Stx12 – Syntaxin-12 in Rattus norvegicus [G3V7P1]

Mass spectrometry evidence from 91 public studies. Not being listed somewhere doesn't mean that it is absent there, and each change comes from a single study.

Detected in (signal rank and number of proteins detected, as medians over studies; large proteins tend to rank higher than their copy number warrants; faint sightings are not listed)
• Sertoli cells; rank 360 of 4400 (1 study)
• spermatocytes; rank 480 of 4300 (1 study)
• spermatids; rank 500 of 4200 (1 study)
• cortical neurons; rank 530 of 3300 (2 studies)
• right atrium; rank 770 of 5700 (1 study)
• left atrium; rank 780 of 5600 (1 study)
• cerebellum molecular layer; rank 800 of 5100 (1 study)
• cerebellar white matter; rank 800 of 4900 (1 study)
• cerebral cortex; rank 750 of 3900 (1 study)
• NR8383 macrophages; rank 490 of 1300 (1 study)
• lung; rank 990 of 5100 (3 studies, 770 to 1400)
• spleen; rank 740 of 2600 (1 study)
• hippocampus; rank 940 of 4200 (10 studies, middle half 750 to 1100)
• medial prefrontal cortex; rank 970 of 4500 (1 study)
• testis; rank 820 of 3000 (4 studies, 680 to 1400)
• nucleus accumbens; rank 1200 of 5900 (2 studies, 860 to 1500)
• frontal cortex; rank 1200 of 5800 (2 studies, 910 to 1500)
• NR8383 cells; rank 970 of 3700 (2 studies, 590 to 1300)
• atrial cardiomyocytes; rank 1100 of 4400 (1 study)
• left ventricle; rank 1200 of 5400 (1 study)
• medial amygdala; rank 1100 of 4500 (1 study)
• cardiomyocytes; rank 1000 of 3500 (4 studies, 660 to 1500)
• heart ventricle; rank 830 of 2100 (1 study)
• brain; rank 990 of 3000 (8 studies, middle half 930 to 1100)
• blood; rank 680 of 1400 (1 study)
• spinal cord; rank 1400 of 5500 (4 studies, 730 to 2800)
• neocortex; rank 1100 of 3300 (1 study)
• cultured neuronal cells; rank 1600 of 6300 (1 study)
• kidney; rank 1400 of 5100 (5 studies, 1200 to 4700)
• astrocytes; rank 1200 of 3700 (1 study)
• lateral septum; rank 1300 of 3800 (1 study)
• heart; rank 1400 of 4300 (8 studies, middle half 880 to 1600)
• C6 cells; rank 760 of 1300 (1 study)
• prostate; rank 1300 of 3900 (1 study)
• right ventricle; rank 1600 of 5300 (1 study)
• muscle; rank 830 of 1400 (1 study)
• cochlea; rank 1000 of 2000 (1 study)
• R28 cells; rank 1500 of 4200 (1 study)
• PC12 cells; rank 1500 of 3700 (2 studies, 1400 to 1500)
• spinal dorsal horn; rank 990 of 1700 (1 study)
• bone marrow mesenchymal stromal cells; rank 2100 of 7300 (1 study)
• skeletal muscle; rank 1500 of 3400 (1 study)
• heart left ventricle; rank 1500 of 3300 (4 studies, 1200 to 2000)
• neurointermediate lobe of pituitary; rank 2200 of 7400 (2 studies, 1600 to 2800)
• INS-1E cells; rank 2700 of 10000 (1 study)
• primitive heart tube; rank 2300 of 7100 (1 study)
• trigeminal ganglion; rank 2000 of 4800 (1 study)
• cardiac fibroblasts; rank 1500 of 2800 (1 study)
• kidney tubules; rank 2300 of 5900 (1 study)
• INS-1 832/13 cells; rank 1700 of 3200 (1 study)
• submandibular gland; rank 2200 of 4700 (1 study)
• thymus; rank 2000 of 3800 (1 study)
• oligodendrocyte precursor cells; rank 1900 of 3400 (1 study)
• RCS cells; rank 2000 of 3400 (1 study)
• glomerulus; rank 2700 of 6200 (1 study)
• liver; rank 2000 of 3500 (8 studies, middle half 1400 to 2200)
• INS-1 cells; rank 2800 of 5000 (1 study)
• heart primordium; rank 3800 of 7200 (1 study)

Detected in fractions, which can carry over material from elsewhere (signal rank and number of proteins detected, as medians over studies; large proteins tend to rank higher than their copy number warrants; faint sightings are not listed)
• brain, synaptic vesicles; rank 120 of 2300 (2 studies, 100 to 140)
• cultured neurons, membranes; rank 330 of 2300 (1 study)
• L6 myoblasts, membranes; rank 870 of 6200 (1 study)
• hippocampus, synaptoneurosomes; rank 720 of 3800 (1 study)
• liver, microsomes; rank 860 of 5400 (1 study)
• hippocampus, synaptosomes; rank 520 of 1800 (1 study)
• right ventricle, mitochondria; rank 630 of 2500 (1 study)
• frontal cortex, synaptosomes; rank 1400 of 6700 (1 study)
• INS-1E cells, membranes; rank 2200 of 9300 (1 study)

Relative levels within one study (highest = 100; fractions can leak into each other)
• right atrium 100, left atrium 98, left ventricle 54, right ventricle 37
• spleen 100, testis 89, brain 89, heart 71, down to liver 34
• testis 100, lung 81, kidney 44, skeletal muscle 33
• fractions of INS-1E cells: membranes 100, whole 74, nucleus 53, cytoplasm 18

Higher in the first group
• membrane-enriched fraction of rat L6 myoblast cell line differentiated into myotubes | 3 days of differentiation vs undifferentiated myoblasts | 1.3x (n=3)

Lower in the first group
• neonatal rat ventricular myocytes in culture | Tbx18 transduction vs GFP transduction | 1.3x (n=5)

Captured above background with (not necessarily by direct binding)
• RFP-Trap pull-downs from neonatal rat ventricular myocytes | PDE3A1-mCherry pull-down vs mCherry alone | quantified only in PDE3A1 bait (n=3)

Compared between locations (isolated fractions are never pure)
• Rattus norvegicus brain | synaptic vesicle fraction vs synaptosome fraction | 9.8x higher (n=3)
• Rattus norvegicus | brain vs liver | 2.5x higher (n=3)
• Rattus norvegicus INS-1E cells | cytoplasm vs total lysate | 5.4x lower (n=3)
• heart tissue of rats | left atrium vs left ventricle | 1.8x higher (n=3)
• Rattus norvegicus | liver vs brain | 2.8x lower (n=8, technical repeats)
• Rattus norvegicus | lung vs kidney | 1.7x higher (n=4)
• Rattus norvegicus | skeletal muscle vs liver, both fresh frozen | 2.2x higher (n=4)
• heart tissue of rats | right atrium vs right ventricle | 2.7x higher (n=3)
• Rattus norvegicus | skeletal muscle vs heart | quantified only in heart (n=8, technical repeats)
• Rattus norvegicus | testis vs liver, both fresh frozen | 3.7x higher (n=4)
• Rattus norvegicus | testis vs kidney | 2.3x higher (n=4)
• Rattus norvegicus | testis vs liver | 2.4x higher (n=3)